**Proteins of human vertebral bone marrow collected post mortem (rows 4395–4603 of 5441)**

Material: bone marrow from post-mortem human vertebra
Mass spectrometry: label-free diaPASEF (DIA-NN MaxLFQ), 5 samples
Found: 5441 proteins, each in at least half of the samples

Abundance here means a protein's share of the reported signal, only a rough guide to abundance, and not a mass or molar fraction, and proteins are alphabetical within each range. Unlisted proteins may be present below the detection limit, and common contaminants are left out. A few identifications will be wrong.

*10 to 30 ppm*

ABRACL
ACAD10
ACYP1
AGTPBP1
AKAP11
ANAPC1
ANAPC5
ANAPC7
ANKRD52
ANLN
AP5Z1
ARAP3
ARIH2
ATP5IF1
ATP6V0D2
ATP8B4
BAZ2A
BCKDK
BCL2L13
BCL7C
BIRC6
BLOC1S2
BMP2K
BPNT2
BRCA1
BRD2
C8orf58
CAPN2
CAPN7
CARD9
CASP9
CDC20
CDCA5
CDK13/CDK12
CEP131
CFAP20
CHD1
CHEK2
CHL1
CHMP4A
CLEC4D
CLPTM1
CNNM3
COA3
COMMD4
CPN1
CRADD
CRK
CSAD
CSGALNACT1
CTSH
DCTN6
DDX60L
DNTTIP2
DOCK7
ECM1
EFCAB5
EIF2B1
EMC4
EMILIN2
EPG5
ERGIC2
EXOSC3
F11R
FADS2
FARP1
FBXO22
GEMIN4
GINS2
GINS4
GLCE
GNA11/GNAQ
GOLGA2
GPKOW
GTF2E2
GTF3C3
GTPBP6
HDAC6
HEATR5B
HPGDS
HSPA13
HVCN1
IGHMBP2
IGKV1-27
IKZF1
INTS14
ITIH5
ITPR3
KCTD16
KLC1
KMT2B
LAIR1
LEMD3
LPP
LRRC75A
LRSAM1
MAP3K2
MAP3K7
MCTP2
MED24
MED4
MELK
MICAL2
MIEN1
MIS12
MMP25
MST1
MTARC1
MTM1
MYBPC1
NCKAP1
NDUFB7
NFATC2
NFATC2IP
NOL11
NOS3
NSD2
NSD3
NSUN4
NUDT9
NUMB
OARD1
ORC2
OSTM1
PAPOLA
PAPSS1
PAXX
PDE6D
PDK2
PEAK1
PEX16
PEX5
PGS1
PHLDB1
PI4KB
PICK1
PIK3C3
PIK3CG
PIN4
PIP4K2B
PIP4K2C
PLCB2
PLEK2
PLK1
PLXDC2
PNO1
POLR1A
POLR3B
PON3
POTEI/POTEKP
PPAN
PPP1R14B
PRIM2
PSMG3
PYCR1
PYCR3
R3HCC1
RAB4B
RBM42
REL
RETSAT
RFX1
RGS10
RIC8B
RIGI
RPAP1
RSBN1
RSF1
SARAF
SEC13
SEPHS2
SFSWAP
SFXN3
SGPL1
SIDT2
SIRT6
SLC16A3
SMDT1
SNX4
SP100
SPRYD4
SSNA1
SUMO1P1
SVIL
SYTL4
TAL1
TAMM41
TBC1D23
TFB1M
TFDP1
TIMP3
TLCD4
TMED1
TRABD
TRIOBP
TTPAL
TYSND1
TYW1
UNC93B1
USP39
UTP14A
VRK2
VSIG4
XRCC3
YEATS4
YTHDF2
YWHAQ
ZMYM2
ZNF189